PRA1 family protein (orf19.6264.3), Candida albicans

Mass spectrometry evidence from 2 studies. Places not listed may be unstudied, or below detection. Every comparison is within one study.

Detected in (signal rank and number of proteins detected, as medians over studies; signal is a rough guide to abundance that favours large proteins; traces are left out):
cultured cells	#900 of 3300 (1 study)
bone marrow-derived macrophages (Mus musculus with Candida albicans)	#3200 of 9300 (1 study)

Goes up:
Candida albicans SC5314 cells | Lee medium vs YNB minimal medium | 1.7-fold (n=4)